== Drosophila melanogaster Dmel\CG17292, GH01208p [Q7K3Z8] ==

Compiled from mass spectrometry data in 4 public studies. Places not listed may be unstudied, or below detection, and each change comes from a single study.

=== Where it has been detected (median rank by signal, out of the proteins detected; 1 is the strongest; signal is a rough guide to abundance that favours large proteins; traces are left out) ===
  larva | #1100 of 5000 (1 study)
  midgut | #1100 of 2400 (1 study)
  prepupa | #2600 of 6900 (1 study)

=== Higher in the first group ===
  whole third instar Drosophila melanogaster larvae; heterozygous dilp1 mutation vs mtDNA mutator alone: 1.9-fold (n=4)

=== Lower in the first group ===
  dissected guts of adult female Drosophila melanogaster; P. entomophila infection (16 h) vs uninfected: 1.5-fold (n=5)